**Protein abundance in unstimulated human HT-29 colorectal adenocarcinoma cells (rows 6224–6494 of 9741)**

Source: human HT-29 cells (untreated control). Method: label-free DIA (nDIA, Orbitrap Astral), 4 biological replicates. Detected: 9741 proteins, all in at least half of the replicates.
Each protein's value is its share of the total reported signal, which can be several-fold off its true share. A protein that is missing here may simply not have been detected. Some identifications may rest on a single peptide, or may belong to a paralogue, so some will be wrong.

| gene | accession | abundance (ppm) |
| --- | --- | --- |
| SIRT1 | Q96EB6 | 9.6 |
| PWWP2A | Q96N64 | 9.6 |
| LRRC14 | Q15048 | 9.6 |
| TMEM104 | Q8NE00 | 9.6 |
| RIN2 | Q8WYP3 | 9.6 |
| TEX261 | Q6UWH6 | 9.5 |
| OSTM1 | Q86WC4 | 9.5 |
| LRG1 | P02750 | 9.5 |
| ZHX2 | Q9Y6X8 | 9.5 |
| ECD | O95905 | 9.5 |
| MAPDA | Q6DHV7 | 9.5 |
| HDAC5 | Q9UQL6 | 9.5 |
| TK2 | O00142 | 9.5 |
| CENPU | Q71F23 | 9.5 |
| TRIM65 | Q6PJ69 | 9.5 |
| MEST | Q5EB52 | 9.5 |
| VAMP2 | P63027 | 9.5 |
| UBN2 | Q6ZU65 | 9.5 |
| TUFT1 | Q9NNX1 | 9.5 |
| CABLES1 | Q8TDN4 | 9.5 |
| SST | P61278 | 9.5 |
| POMGNT1 | Q8WZA1 | 9.5 |
| P3H3 | Q8IVL6 | 9.5 |
| ZC3HAV1L | Q96H79 | 9.5 |
| CDAN1 | Q8IWY9 | 9.5 |
| TCEA3 | O75764 | 9.5 |
| PNPLA4 | P41247 | 9.5 |
| ACOT11 | Q8WXI4 | 9.5 |
| MKRN2 | Q9H000 | 9.5 |
| BSCL2 | Q96G97 | 9.4 |
| WHR1 | P49842 | 9.4 |
| FBXO38 | Q6PIJ6 | 9.4 |
| CIR1 | Q86X95 | 9.4 |
| METTL17 | Q9H7H0 | 9.4 |
| TAPT1 | Q6NXT6 | 9.4 |
| ANKRD13A | Q8IZ07 | 9.4 |
| DNAJC1 | Q96KC8 | 9.4 |
| MZT2A | Q6P582 | 9.4 |
| GDAP1 | Q8TB36 | 9.4 |
| AP3S2 | P59780 | 9.4 |
| SLC39A6 | Q13433 | 9.4 |
| TMEM259 | Q4ZIN3 | 9.4 |
| MARCHF6 | O60337 | 9.4 |
| FLRT1 | Q9NZU1 | 9.4 |
| H3C15 | Q71DI3 | 9.4 |
| RAD51 | Q06609 | 9.4 |
| PLSCR4 | Q9NRQ2 | 9.4 |
| DYM | Q7RTS9 | 9.4 |
| NME7 | Q9Y5B8 | 9.4 |
| KAT5 | Q92993 | 9.3 |
| PRPF18 | Q99633 | 9.3 |
| TMEM30B | Q3MIR4 | 9.3 |
| GFOD2 | Q3B7J2 | 9.3 |
| ZFP36L1 | Q07352 | 9.3 |
| MRPL42 | Q9Y6G3 | 9.3 |
| CCDC92 | Q53HC0 | 9.3 |
| PTK2B | Q14289 | 9.3 |
| ERBB3 | P21860 | 9.3 |
| PIK3R2 | O00459 | 9.3 |
| RSBN1 | Q5VWQ0 | 9.3 |
| EXPH5 | Q8NEV8 | 9.3 |
| TDP1 | Q9NUW8 | 9.3 |
| P3H4 | Q92791 | 9.3 |
| ITFG2 | Q969R8 | 9.3 |
| CWC25 | Q9NXE8 | 9.3 |
| MAPK15 | Q8TD08 | 9.3 |
| METTL21A | Q8WXB1 | 9.3 |
| INO80C | Q6PI98 | 9.2 |
| RALGDS | Q12967 | 9.2 |
| SLC9A1 | P19634 | 9.2 |
| ALG12 | Q9BV10 | 9.2 |
| SIKE1 | Q9BRV8 | 9.2 |
| LRRC8D | Q7L1W4 | 9.2 |
| PATJ | Q8NI35 | 9.2 |
| STEAP1 | Q9UHE8 | 9.2 |
| AGO3 | Q9H9G7 | 9.2 |
| TLN2 | Q9Y4G6 | 9.2 |
| BICD1 | Q96G01 | 9.2 |
| NME6 | O75414 | 9.2 |
| HAVCR2 | Q8TDQ0 | 9.2 |
| CYB5R4 | Q7L1T6 | 9.2 |
| TDRKH | Q9Y2W6 | 9.2 |
| ZNG1C/ZNG1E | Q5JTY5 | 9.2 |
| RPS6KA2 | Q15349 | 9.2 |
| ENTPD5 | O75356 | 9.2 |
| MIB1 | Q86YT6 | 9.2 |
| UBR3 | Q6ZT12 | 9.2 |
| USP6NL | Q92738 | 9.2 |
| TMEM102 | Q8N9M5 | 9.2 |
| MFSD6 | Q6ZSS7 | 9.2 |
| BTRC | Q9Y297 | 9.2 |
| NCOA3 | Q9Y6Q9 | 9.2 |
| FAM174B | Q3ZCQ3 | 9.2 |
| NADK | O95544 | 9.1 |
| MLLT6 | P55198 | 9.1 |
| GFER | P55789 | 9.1 |
| TTPAL | Q9BTX7 | 9.1 |
| STEAP4 | Q687X5 | 9.1 |
| UGGT2 | Q9NYU1 | 9.1 |
| ZNF574 | Q6ZN55 | 9.1 |
| PIK3AP1 | Q6ZUJ8 | 9.1 |
| PLAAT3 | P53816 | 9.1 |
| HSCB | Q8IWL3 | 9.1 |
| EIF4EBP2 | Q13542 | 9.1 |
| SIRT6 | Q8N6T7 | 9.1 |
| TMEM115 | Q12893 | 9.1 |
| KDM5A | P29375 | 9.1 |
| ZFAND2B | Q8WV99 | 9.1 |
| OBSL1 | O75147 | 9.1 |
| DHRS2 | Q13268 | 9.1 |
| ZNF813 | Q6ZN06 | 9.1 |
| TLK1 | Q9UKI8 | 9.1 |
| RGS3 | P49796 | 9.1 |
| IL6ST | P40189 | 9 |
| SZT2 | Q5T011 | 9 |
| RECQL5 | O94762 | 9 |
| KBTBD7 | Q8WVZ9 | 9 |
| MICAL3 | Q7RTP6 | 9 |
| SEPSECS | Q9HD40 | 9 |
| LRRC8E | Q6NSJ5 | 9 |
| RSAD1 | Q9HA92 | 9 |
| GMNN | O75496 | 9 |
| SUPT20H | Q8NEM7 | 9 |
| SLC17A5 | Q9NRA2 | 9 |
| DTWD2 | Q8NBA8 | 9 |
| HAUS1 | Q96CS2 | 9 |
| TRIM27 | P14373 | 9 |
| MSRA | Q9UJ68 | 9 |
| BORCS7 | Q96B45 | 9 |
| CLYBL | Q8N0X4 | 9 |
| ZKSCAN1 | P17029 | 9 |
| CAPN15 | O75808 | 9 |
| RRN3 | Q9NYV6 | 9 |
| FANCD2 | Q9BXW9 | 9 |
| SLC16A7 | O60669 | 9 |
| MED28 | Q9H204 | 9 |
| ZBED1 | O96006 | 9 |
| COX14 | Q96I36 | 9 |
| IFNGR1 | P15260 | 9 |
| SDHAF2 | Q9NX18 | 9 |
| DPP8 | Q6V1X1 | 9 |
| C1orf52 | Q8N6N3 | 9 |
| POGK | Q9P215 | 9 |
| EPHA1 | P21709 | 9 |
| GALNT4 | Q8N4A0 | 9 |
| ATP2A3 | Q93084 | 9 |
| GLCE | O94923 | 9 |
| COL16A1 | Q07092 | 9 |
| SLC44A4 | Q53GD3 | 9 |
| CROT | Q9UKG9 | 9 |
| THTPA | Q9BU02 | 9 |
| ZNHIT3 | Q15649 | 8.9 |
| COQ10B | Q9H8M1 | 8.9 |
| ALG14 | Q96F25 | 8.9 |
| CNOT4 | O95628 | 8.9 |
| NHEJ1 | Q9H9Q4 | 8.9 |
| KCTD5 | Q9NXV2 | 8.9 |
| DRAM2 | Q6UX65 | 8.9 |
| FBXO45 | P0C2W1 | 8.9 |
| TIMM29 | Q9BSF4 | 8.9 |
| NOTCH1 | P46531 | 8.9 |
| EDRF1 | Q3B7T1 | 8.9 |
| TMEM243 | Q9BU79 | 8.9 |
| PLXNA2 | O75051 | 8.9 |
| EGR1 | P18146 | 8.9 |
| PIK3CB | P42338 | 8.9 |
| MKLN1 | Q9UL63 | 8.9 |
| EIF4ENIF1 | Q9NRA8 | 8.9 |
| C19orf12 | Q9NSK7 | 8.9 |
| FAM98C | Q17RN3 | 8.9 |
| HMOX1 | P09601 | 8.9 |
| DMAC1 | Q96GE9 | 8.9 |
| FBXL12 | Q9NXK8 | 8.9 |
| MTRR | Q9UBK8 | 8.9 |
| FES | P07332 | 8.9 |
| WDR7 | Q9Y4E6 | 8.9 |
| KLHL42 | Q9P2K6 | 8.9 |
| CISD3 | P0C7P0 | 8.9 |
| MBD4 | O95243 | 8.9 |
| TRIM38 | O00635 | 8.9 |
| KMT2C | Q8NEZ4 | 8.9 |
| PIP4K2A | P48426 | 8.9 |
| TNFAIP8 | O95379 | 8.9 |
| MED6 | O75586 | 8.9 |
| ARFRP1 | Q13795 | 8.9 |
| MALT1 | Q9UDY8 | 8.8 |
| ARHGEF17 | Q96PE2 | 8.8 |
| SUSD2 | Q9UGT4 | 8.8 |
| FHIP2B | Q86V87 | 8.8 |
| DCP1B | Q8IZD4 | 8.8 |
| PLPP1 | O14494 | 8.8 |
| SFT2D2 | O95562 | 8.8 |
| CEP97 | Q8IW35 | 8.8 |
| C3 | P01024 | 8.8 |
| FASTKD1 | Q53R41 | 8.8 |
| DDHD1 | Q8NEL9 | 8.8 |
| CRADD | P78560 | 8.8 |
| SMG6 | Q86US8 | 8.8 |
| FAM118B | Q9BPY3 | 8.8 |
| CDC37L1 | Q7L3B6 | 8.8 |
| APOBEC3C | Q9NRW3 | 8.8 |
| ZNF143 | P52747 | 8.8 |
| PLCB4 | Q15147 | 8.8 |
| RALGAPA1 | Q6GYQ0 | 8.8 |
| TRIT1 | Q9H3H1 | 8.8 |
| NSL1 | Q96IY1 | 8.8 |
| CCNA2 | P20248 | 8.8 |
| KBTBD2 | Q8IY47 | 8.8 |
| CASZ1 | Q86V15 | 8.8 |
| PLXNB1 | O43157 | 8.7 |
| CDS1 | Q92903 | 8.7 |
| MAP1LC3A | Q9H492 | 8.7 |
| BRWD1 | Q9NSI6 | 8.7 |
| IP6K1 | Q92551 | 8.7 |
| R3HDM1 | Q15032 | 8.7 |
| VRK3 | Q8IV63 | 8.7 |
| PRCP | P42785 | 8.7 |
| ESRRB | O95718 | 8.7 |
| ZSWIM8 | A7E2V4 | 8.7 |
| TRABD | Q9H4I3 | 8.7 |
| YBEY | P58557 | 8.7 |
| PDK3 | Q15120 | 8.7 |
| TMEM59 | Q9BXS4 | 8.7 |
| MAGOH | P61326 | 8.7 |
| MSL1 | Q68DK7 | 8.7 |
| CDC26 | Q8NHZ8 | 8.7 |
| PLCH1 | Q4KWH8 | 8.7 |
| CWF19L2 | Q2TBE0 | 8.6 |
| SYTL1 | Q8IYJ3 | 8.6 |
| ADPRH | P54922 | 8.6 |
| ZBTB33 | Q86T24 | 8.6 |
| MARF1 | Q9Y4F3 | 8.6 |
| SLC49A4 | Q96SL1 | 8.6 |
| TINAGL1 | Q9GZM7 | 8.6 |
| SH3YL1 | Q96HL8 | 8.6 |
| KIF18B | Q86Y91 | 8.6 |
| SLC35B3 | Q9H1N7 | 8.6 |
| DAPK3 | O43293 | 8.6 |
| PPDPF | Q9H3Y8 | 8.6 |
| TMUB2 | Q71RG4 | 8.6 |
| ACP3 | P15309 | 8.6 |
| FA2H | Q7L5A8 | 8.6 |
| DCAF8L2 | P0C7V8 | 8.6 |
| WDTC1 | Q8N5D0 | 8.6 |
| BRPF3 | Q9ULD4 | 8.6 |
| AMOTL2 | Q9Y2J4 | 8.5 |
| STAT5B | P51692 | 8.5 |
| SHFL | Q9NUL5 | 8.5 |
| CTIF | O43310 | 8.5 |
| DENND4B | O75064 | 8.5 |
| RARRES1 | P49788 | 8.5 |
| SATB2 | Q9UPW6 | 8.5 |
| ZNF768 | Q9H5H4 | 8.5 |
| PAN2 | Q504Q3 | 8.5 |
| PRR15L | Q9BU68 | 8.5 |
| SLC50A1 | Q9BRV3 | 8.5 |
| BTG1 | P62324 | 8.5 |
| NEK2 | P51955 | 8.5 |
| LAPTM4B | Q86VI4 | 8.5 |
| PCDHGA3 | Q9Y5H0 | 8.5 |
| GOLGA1 | Q92805 | 8.5 |
| INAVA | Q3KP66 | 8.5 |
| APOBEC3F | Q8IUX4 | 8.5 |
| PRKCE | Q02156 | 8.5 |
| DENND11 | A4D1U4 | 8.5 |
| MYBL2 | P10244 | 8.5 |
| ATP13A3 | Q9H7F0 | 8.5 |
| CPPED1 | Q9BRF8 | 8.5 |
| PNKD | Q8N490 | 8.5 |
| SLC39A3 | Q9BRY0 | 8.5 |
| KLHL11 | Q9NVR0 | 8.5 |